Title: Urinary neuromodulators in Dahl salt-sensitive and fumarase-overexpressing rats on a 0.4% NaCl diet

Urine was collected from 13-week-old Dahl salt-sensitive rats, a standard model of salt-sensitive hypertension, and from transgenic littermates on the same background that overexpress fumarase, a TCA-cycle enzyme implicated in salt-induced hypertension in this strain. All animals were on the control 0.4% NaCl diet, and both strains are pooled here. A targeted LC-MS/MS panel measured a handful of neurotransmitters and neuromodulators.

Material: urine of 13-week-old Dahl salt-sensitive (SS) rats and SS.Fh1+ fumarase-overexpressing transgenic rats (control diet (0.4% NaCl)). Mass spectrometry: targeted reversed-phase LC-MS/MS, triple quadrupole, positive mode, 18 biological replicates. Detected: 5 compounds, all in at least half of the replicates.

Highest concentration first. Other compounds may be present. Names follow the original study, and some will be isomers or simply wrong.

Adenosine; Acetylcholine; Serotonin; Dopamine; Norepinephrine.

Adenosine and acetylcholine lead, and dopamine exceeds norepinephrine.